Title: Danio rerio psmc3 (26S proteasome regulatory subunit 6A isoform X1) [A0A0R4ILA8]

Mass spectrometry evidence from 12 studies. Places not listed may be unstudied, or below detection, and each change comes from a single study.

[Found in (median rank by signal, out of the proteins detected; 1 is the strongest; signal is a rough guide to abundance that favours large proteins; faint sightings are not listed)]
sperm [#66 of 4700 (1 study)]
PAC2 cells [#370 of 6400 (1 study)]
testis [#160 of 1100 (1 study)]
endothelial cells [#360 of 2000 (1 study)]
ventricle [#630 of 5000 (1 study)]
liver [#660 of 5200 (1 study)]
atrium [#690 of 5300 (1 study)]
embryo [#500 of 2700 (2 studies, 240 to 760)]
larva [#360 of 1300 (1 study)]
larval trunk [#810 of 5700 (1 study)]
eye [#590 of 2700 (1 study)]
heart [#700 of 1200 (1 study)]